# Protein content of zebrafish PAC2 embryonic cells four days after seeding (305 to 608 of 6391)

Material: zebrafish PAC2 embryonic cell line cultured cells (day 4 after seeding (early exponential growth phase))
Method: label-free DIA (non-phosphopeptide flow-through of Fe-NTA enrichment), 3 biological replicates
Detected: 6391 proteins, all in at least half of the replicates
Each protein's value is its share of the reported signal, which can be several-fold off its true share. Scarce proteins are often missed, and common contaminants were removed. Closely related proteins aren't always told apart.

rank	gene	protein	share (ppm)
305	pdcd6ip	Programmed cell death 6-interacting protein	560
306	aars1	Alanine--tRNA ligase	560
307	A0A8N7T837		560
308	pum1	Pumilio homolog 1	550
309	LOC100536182	Ras-related protein Rab-25	550
310	atl3	Atlastin 3	550
311	elavl1b	ELAV-like protein	550
312	rpl3	Large ribosomal subunit protein uL3	550
313	adrm1b	Proteasomal ubiquitin receptor ADRM1	550
314	dpysl2b	Dihydropyrimidinase-related protein 2	550
315	psma1	Proteasome subunit alpha type	550
316	actr3b	Actin-related protein 3B isoform X3	550
317	eif2s3	Eukaryotic translation initiation factor 2 subunit 3	550
318	A0A8M3BBK0		540
319	dnpep	Aspartyl aminopeptidase	540
320	psmd8	26S proteasome non-ATPase regulatory subunit 8	540
321	cct2	T-complex protein 1 subunit beta	540
322	sub1a	Activated RNA polymerase II transcriptional coactivator p15	540
323	rrm1	Ribonucleoside-diphosphate reductase	530
324	psmc3	26S proteasome regulatory subunit 6A isoform X1	530
325	tln1	Talin-1 isoform X2	530
326	hnrnpub	Heterogeneous nuclear ribonucleoprotein U	530
327	rpn1	Dolichyl-diphosphooligosaccharide--protein glycosyltransferase subunit 1	530
328	slc25a3b	Solute carrier family 25 member 3	530
329	dhcr7	7-dehydrocholesterol reductase	530
330	ENSBTAP00000037374		520
331	pfn2b	Profilin	520
332	dhx15	ATP-dependent RNA helicase DHX15	520
333	canx	Calnexin	520
334	rab2a	RAB2A, member RAS oncogene family	520
335	rps25	Small ribosomal subunit protein eS25	520
336	uqcrc1	Mitochondrial-processing peptidase subunit beta	520
337	tuba8l4	Tubulin alpha chain	520
338	actr1b	Actin related protein 1, centractin	510
339	gnai2b	Guanine nucleotide-binding protein G(i) subunit alpha-2	510
340	eprs1	Bifunctional glutamate/proline--tRNA ligase	510
341	aifm2	Ferroptosis suppressor protein 1	510
342	idh3a	Isocitrate dehydrogenase [NAD] subunit, mitochondrial	510
343	ppp3cca	Serine/threonine-protein phosphatase	500
344	rps20	Small ribosomal subunit protein uS10	500
345	A0A8M9Q922		500
346	psma2b	Proteasome subunit alpha type	500
347	A0A8M3BDW6		500
348	akap12b	A kinase (PRKA) anchor protein 12b	500
349	hdlbpa	Vigilin	500
350	hspa4b	Heat shock 70 kDa protein 4	500
351	ENSBTAP00000009406		490
352	ctbp2a	C-terminal-binding protein 2	490
353	lrpprc	Leucine-rich PPR motif-containing protein, mitochondrial	490
354	cad	Multifunctional protein CAD	490
355	ganaba	Neutral alpha-glucosidase AB	490
356	atp6v1ab	H(+)-transporting two-sector ATPase	490
357	hmgcs1	Hydroxymethylglutaryl-CoA synthase	480
358	slc3a2b	Solute carrier family 3 member 2b	480
359	calr3a	Calreticulin	480
360	gpc5a	Glypican 5a	480
361	rpl12	Large ribosomal subunit protein uL11	480
362	psmc5	26S proteasome regulatory subunit 8	480
363	anxa5b	Annexin	480
364	pa2g4a	Novel protein similar to human proliferation-associated 2G4 protein (PA2G4)	480
365	dars1	Aspartate--tRNA ligase, cytoplasmic	480
366	rpl21	Large ribosomal subunit protein eL21	480
367	cct6a	Chaperonin-containing TCP1, subunit 6A (zeta 1)	480
368	A0A8M9PCN5		470
369	rars1	Arginine--tRNA ligase, cytoplasmic	470
370	ehd2b	EH domain-containing protein 2b	470
371	eif3ba	Eukaryotic translation initiation factor 3 subunit B	470
372	calr3b	Calreticulin	470
373	eif2s1a	Eukaryotic translation initiation factor 2 subunit 1	470
374	nat10	RNA cytidine acetyltransferase	460
375	ppp1cc	Serine/threonine-protein phosphatase	460
376	rps19	Small ribosomal subunit protein eS19	460
377	aacs	Acetoacetyl-CoA synthetase	460
378	fubp3	Far upstream element-binding protein 3	460
379	ube2nb	Ubiquitin-conjugating enzyme E2N-like	460
380	snd1	Staphylococcal nuclease domain-containing protein	450
381	fh	Fumarate hydratase, mitochondrial	450
382	ogdha	2-oxoglutarate dehydrogenase complex component E1	440
383	A0A8M3AX42		440
384	nop56	Nucleolar protein 56	440
385	rps3a	Small ribosomal subunit protein eS1	440
386	srsf11	Serine/arginine-rich splicing factor 11	440
387	hnrpkl	Heterogeneous nuclear ribonucleoprotein K	440
388	A0A8M9Q8A2		440
389	rpl35	Large ribosomal subunit protein uL29	430
390	arf2a	ADP-ribosylation factor	430
391	cars2	Probable cysteine--tRNA ligase, mitochondrial	430
392	psmg2	Proteasome assembly chaperone 2	430
393	hdac1	Histone deacetylase 1	430
394	piezo1	Piezo-type mechanosensitive ion channel component 1 isoform X1	430
395	A0A8M3AV30		430
396	eif3a	Eukaryotic translation initiation factor 3 subunit A	430
397	psmb3	Proteasome subunit beta	420
398	sh3bgrl	SH3 domain-binding glutamic acid-rich-like protein	420
399	ipo9	Importin-9 isoform X1	420
400	aprt	Adenine phosphoribosyltransferase	420
401	cnn2	Calponin	420
402	psma6a	Proteasome subunit alpha type	420
403	psmc6	26S proteasome regulatory subunit 10B	420
404	acadm	Medium-chain specific acyl-CoA dehydrogenase, mitochondrial	410
405	tpt1	Translationally-controlled tumor protein homolog	410
406	adssl	Adenylosuccinate synthetase	410
407	h2az2a	Histone H2A.V	410
408	lonp1	Lon protease homolog, mitochondrial	410
409	myg1	Myg1 exonuclease	410
410	ftr82	FinTRIM family, member 82	410
411	nolc1	Nucleolar and coiled-body phosphoprotein 1	410
412	hp1bp3	Heterochromatin protein 1-binding protein 3	410
413	cse1l	Exportin-2	410
414	ctsa	Carboxypeptidase	410
415	crk	Adapter molecule crk	410
416	nono	Non-POU domain-containing octamer-binding protein isoform X2	410
417	rpl26	Ribosomal protein L26	400
418	sod1	Superoxide dismutase [Cu-Zn]	400
419	mao	Amine oxidase [flavin-containing]	400
420	eif3f	Eukaryotic translation initiation factor 3 subunit F	400
421	palld	Palladin	400
422	mcm2	DNA replication licensing factor MCM2	400
423	ywhabl	Tyrosine 3-monooxygenase/tryptophan 5-monooxygenase activation protein, beta polypeptide like	400
424	si:dkey-222f2.1	Keratin, type II cytoskeletal 8 isoform X2	400
425	atic	Bifunctional purine biosynthesis protein ATIC	400
426	nansa	N-acetylneuraminate-9-phosphate synthase	400
427	pes	Pescadillo	400
428	pa2g4b	Proliferation-associated 2G4, b	400
429	acat2	Acat2 protein	400
430	erp44	Endoplasmic reticulum protein 44	400
431	rps12	40S ribosomal protein S12	400
432	hnrnpl	Heterogeneous nuclear ribonucleoprotein L	400
433	psme3	Proteasome activator complex subunit 3	390
434	eif4a1a	RNA helicase	390
435	vdac1	Non-selective voltage-gated ion channel VDAC1	390
436	psma8	Proteasome subunit alpha type	390
437	rps11	Small ribosomal subunit protein uS17	390
438	psmd7	26S proteasome non-ATPase regulatory subunit 7	390
439	si:ch1073-205c8.4	NEDD8-conjugating enzyme UBC12	390
440	srm	Spermidine synthase	390
441	cfl2	Cofilin 2 (Muscle)	390
442	syncrip	Heterogeneous nuclear ribonucleoprotein Q	390
443	ide	Insulin-degrading enzyme	390
444	elavl1a	ELAV-like protein	390
445	u2af2b	Splicing factor U2AF subunit	390
446	top2a	DNA topoisomerase 2	390
447	sept8a	Septin-8-A	390
448	ENSBTAP00000002914		390
449	mif	Macrophage migration inhibitory factor	390
450	rbm4.2	RNA-binding motif protein 4.2	380
451	hnrnpd	Heterogeneous nuclear ribonucleoprotein D	380
452	rpl13	Large ribosomal subunit protein eL13	380
453	pfkpa	ATP-dependent 6-phosphofructokinase	380
454	cct3	T-complex protein 1 subunit gamma	380
455	psmd3	26S proteasome non-ATPase regulatory subunit 3	370
456	npepl1	Aminopeptidase-like 1	370
457	pcbp2	Pcbp2 protein	370
458	sptbn2	Spectrin beta chain	370
459	tars1	threonine--tRNA ligase	370
460	cab39l	Calcium-binding protein 39-like	370
461	ipo7	Importin-7	370
462	sqor	Sulfide:quinone oxidoreductase, mitochondrial	370
463	thop1	Thimet oligopeptidase	370
464	fam136a	Protein FAM136A	370
465	ntmt1	N-terminal Xaa-Pro-Lys N-methyltransferase 1	370
466	htra1b	Serine protease HTRA1B	370
467	A0A8M9QE79		370
468	tfr1a	Transferrin receptor protein 1	370
469	eftud2	116 kDa U5 small nuclear ribonucleoprotein component	360
470	psmd6	26S proteasome non-ATPase regulatory subunit 6	360
471	etfa	Electron transfer flavoprotein subunit alpha	360
472	ctbp1l	C-terminal-binding protein 1 isoform X1	360
473	septin7a	Septin	360
474	mtrex	Exosome RNA helicase MTR4	360
475	uqcr10	Complex III subunit 9	360
476	zgc:63587	Uncharacterized protein isoform X1	360
477	rpl8	Large ribosomal subunit protein uL2	360
478	gnb1b	Gnb1l protein	360
479	ilf2	Interleukin enhancer-binding factor 2 homolog	360
480	gfpt1	glutamine--fructose-6-phosphate transaminase (isomerizing)	360
481	cavin1b	Caveolae-associated protein 1b	360
482	uqcrb	Cytochrome b-c1 complex subunit 7	360
483	hm13	Histocompatibility (minor) 13	360
484	trip12	E3 ubiquitin-protein ligase	360
485	uchl5	Ubiquitin carboxyl-terminal hydrolase	360
486	A0A8M9PGZ9		360
487	khsrp	Far upstream element-binding protein 2 isoform X1	360
488	Q803R9		360
489	aldh18a1	Delta-1-pyrroline-5-carboxylate synthase	360
490	tpmt.1	thiopurine S-methyltransferase	350
491	pdlim7	PDZ and LIM domain protein 7	350
492	cyp51	Lanosterol 14-alpha demethylase	350
493	psmd13	26S proteasome non-ATPase regulatory subunit 13	350
494	qars1	Glutaminyl-tRNA synthetase	350
495	samm50a	Sorting and assembly machinery component 50 homolog A	350
496	prpf19	Pre-mRNA-processing factor 19	350
497	nop58	Nucleolar protein 58	350
498	copb1	Coatomer subunit beta	350
499	acaca	acetyl-CoA carboxylase	350
500	psmd1	26S proteasome non-ATPase regulatory subunit 1	350
501	lmnb2	Lamin-B2	350
502	farsb	Phenylalanine--tRNA ligase beta subunit	350
503	fdps	Farnesyl pyrophosphate synthase	350
504	fkbp1aa	peptidylprolyl isomerase	350
505	aco1	Cytoplasmic aconitate hydratase	350
506	rbmx	RNA-binding motif protein, X chromosome	350
507	A0A8M9Q017		340
508	mcm5	DNA replication licensing factor MCM5	340
509	sumo3/sumo3l	Small ubiquitin-related modifier 3	340
510	lrrc15	Leucine rich repeat containing 15	340
511	dnm1l	Dynamin-1-like protein	340
512	kpnb3	Importin-5	340
513	rpl15	Ribosomal protein L15	340
514	atg3	Ubiquitin-like-conjugating enzyme ATG3	340
515	impdh1b	Inosine-5'-monophosphate dehydrogenase	340
516	spcs3	Signal peptidase complex subunit 3	340
517	g3bp2b	Uncharacterized protein LOC406683	340
518	mt-co2	Cytochrome c oxidase subunit 2	340
519	aldh16a1	Aldehyde dehydrogenase 16 family, member A1	340
520	eif5b	Eukaryotic translation initiation factor 5B	340
521	ube2d2	E2 ubiquitin-conjugating enzyme	330
522	ywhabb	14-3-3 protein beta/alpha-B	330
523	si:ch211-113a14.24	Histone H1	330
524	rab10	small monomeric GTPase	330
525	eif3g	Eukaryotic translation initiation factor 3 subunit G	330
526	mcmbp	Mini-chromosome maintenance complex-binding protein	330
527	nsfb	Vesicle-fusing ATPase	330
528	mapk1	Mitogen-activated protein kinase	330
529	vps4a	vesicle-fusing ATPase	330
530	ap2m1a/ap2m1b	AP-2 complex subunit mu-A	330
531	dlat	Acetyltransferase component of pyruvate dehydrogenase complex	330
532	hnrnpl2	Heterogeneous nuclear ribonucleoprotein L2	330
533	hexb	Beta-hexosaminidase	330
534	smarca5	SWI/SNF-related matrix-associated actin-dependent regulator of chromatin subfamily A member 5	330
535	ptrh2	Peptidyl-tRNA hydrolase 2, mitochondrial	330
536	myo1ca	Unconventional myosin-Ic	330
537	sipa1l2	Signal-induced proliferation-associated 1-like 2	330
538	snrnp200	Activating signal cointegrator 1 complex subunit 3	320
539	rac1a	small monomeric GTPase	320
540	npm1a	Nucleophosmin	320
541	dync1h1	Cytoplasmic dynein 1 heavy chain 1	320
542	sec61al1	Protein transport protein Sec61 subunit alpha-like 1	320
543	atp5po	ATP synthase peripheral stalk subunit OSCP, mitochondrial	320
544	prpf8	Pre-mRNA-processing-splicing factor 8	320
545	echs1	Enoyl-CoA hydratase, mitochondrial	320
546	aldh2.2	aldehyde dehydrogenase (NAD(+))	320
547	ywhae1	14-3-3 protein epsilon	320
548	sult2st1	Sulfotransferase	320
549	fbl	rRNA 2'-O-methyltransferase fibrillarin	320
550	dpp3	Dipeptidyl peptidase 3	320
551	uqcrc2b	Cytochrome b-c1 complex subunit 2, mitochondrial	320
552	tmod2	Tropomodulin-2	310
553	pleca	Plectin	310
554	scinla	Macrophage-capping protein	310
555	snu13b	NHP2-like protein 1	310
556	mt-atp6	ATP synthase F(0) complex subunit a	310
557	psma3	Proteasome subunit alpha type	310
558	asns	Asparagine synthetase [glutamine-hydrolyzing]	310
559	cdc42l	Cell division control protein 42 homolog	310
560	ap2b1	AP complex subunit beta	310
561	eif4a1b	RNA helicase	310
562	pcxa	Pyruvate carboxylase	310
563	tyms	Thymidylate synthase	310
564	cmpk	UMP-CMP kinase	310
565	ilk	Scaffold protein ILK	310
566	prmt5	Protein arginine N-methyltransferase 5	310
567	stt3a	Dolichyl-diphosphooligosaccharide--protein glycosyltransferase subunit STT3A	310
568	lbr	Delta(14)-sterol reductase LBR	310
569	kif5ba	Kinesin-like protein	310
570	papolg	polynucleotide adenylyltransferase	310
571	dlst	Dihydrolipoyllysine-residue succinyltransferase component of 2-oxoglutarate dehydrogenase complex, mitochondrial	300
572	ENSBTAP00000009019		300
573	nrd1a	Nardilysin	300
574	smg1	Serine/threonine-protein kinase SMG1	300
575	fkbp10b	peptidylprolyl isomerase	300
576	drg1	Developmentally-regulated GTP-binding protein 1	300
577	hsd17b4	Peroxisomal multifunctional enzyme type 2	300
578	snx1a	Sorting nexin-1	300
579	ddx21	RNA helicase	300
580	arcn1b	Coatomer subunit delta	300
581	prkacaa	cAMP-dependent protein kinase catalytic subunit alpha	300
582	ppid	Peptidyl-prolyl cis-trans isomerase D	300
583	khdrbs1b	KH domain-containing, RNA-binding, signal transduction-associated protein 1	300
584	ssrp1a	FACT complex subunit SSRP1	300
585	ybx1	Y-box-binding protein 1	300
586	snrpe	Small nuclear ribonucleoprotein E	300
587	pnpt1	polyribonucleotide nucleotidyltransferase	300
588	tfr1b	Transferrin receptor protein 1	300
589	naa15a	N-alpha-acetyltransferase 15, NatA auxiliary subunit a	300
590	capns1b	Calpain small subunit 1b isoform X1	290
591	ass1	Argininosuccinate synthase	290
592	ehd1b	EH domain-containing protein 1	290
593	rpa1	Replication protein A 70 kDa DNA-binding subunit	290
594	mcm7	DNA replication licensing factor MCM7	290
595	rpl34	Large ribosomal subunit protein eL34	290
596	cct5	T-complex protein 1 subunit epsilon	290
597	bag6	BCL2-associated athanogene 6	290
598	fundc2	FUN14 domain-containing protein 2	290
599	rpl10	Large ribosomal subunit protein uL16	290
600	zc3h7bb	Zinc finger CCCH-type-containing 7Bb	290
601	map2k1	Dual specificity mitogen-activated protein kinase kinase 1	290
602	magoh	Protein mago nashi homolog	280
603	alad	Delta-aminolevulinic acid dehydratase	280
604	micos13	MICOS complex subunit MIC13	280
605	pdap1a	Pdgfa-associated protein 1a	280
606	oxsr1a	non-specific serine/threonine protein kinase	280
607	ptges3b	Prostaglandin E synthase 3	280
608	tufm	Elongation factor Tu	280